NAD-dependent malic enzyme (maeA) in Yersinia pestis [Q8ZG09]

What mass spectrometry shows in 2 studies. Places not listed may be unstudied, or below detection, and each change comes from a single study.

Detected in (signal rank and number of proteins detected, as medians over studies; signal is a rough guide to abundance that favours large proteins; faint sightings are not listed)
  flea proventriculus (Yersinia pestis with Xenopsylla cheopis); no. 260 of 1300 (1 study)
  cultured cells; no. 900 of 1600 (1 study)

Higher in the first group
  hdfR deletion vs wild type, grown at 37 °C [Yersinia pestis KIM10+ grown in LB broth at 37 °C to mid-exponential phase]: 1.9x (n=5)